Title: birA (Bifunctional ligase/repressor BirA) in Pseudomonas aeruginosa

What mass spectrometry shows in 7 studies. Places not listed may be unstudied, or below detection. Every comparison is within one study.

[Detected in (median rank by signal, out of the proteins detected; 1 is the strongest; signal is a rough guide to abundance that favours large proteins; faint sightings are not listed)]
- cultured cells (Pseudomonas aeruginosa with Pseudomonas phage WCHPA-P1) | #1100 of 3400 (1 study)
- cultured cells (Pseudomonas aeruginosa with Pseudomonas phage phiKZ) | #1700 of 3000 (2 studies, 1200 to 2100)
- cultured cells | #2700 of 4000 (4 studies, 2000 to 2800)

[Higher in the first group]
- Pseudomonas aeruginosa cultured in LB medium to early stationary phase; oxaborole-resistant mutant 5 vs wild type: 1.6× (n=4)
- Pseudomonas aeruginosa cultured in LB medium to early stationary phase; oxaborole-resistant mutant 7 vs wild type: 1.8× (n=4)
- Pseudomonas aeruginosa UCBPP-PA14 cells in MOPS minimal medium; nutrient-replete growth vs 48 h nitrogen starvation: 1.7× (n=4)